Methanococcus maripaludis aIF2 (Translation initiation factor aIF-2, subunit alpha)

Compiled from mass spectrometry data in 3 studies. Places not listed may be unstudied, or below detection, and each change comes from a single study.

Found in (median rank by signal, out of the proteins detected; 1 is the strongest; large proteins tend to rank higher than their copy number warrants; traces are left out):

  cultured cells  rank 230 of 730 (3 studies, 210 to 240)
  cultured cells (Methanococcus maripaludis with Desulfovibrio vulgaris)  rank 1200 of 3000 (1 study)

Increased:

  HR2 coculture sample 300 vs ancestral coculture [syntrophic coculture of Methanococcus maripaludis and Desulfovibrio vulgaris]: 2.5x (n=5)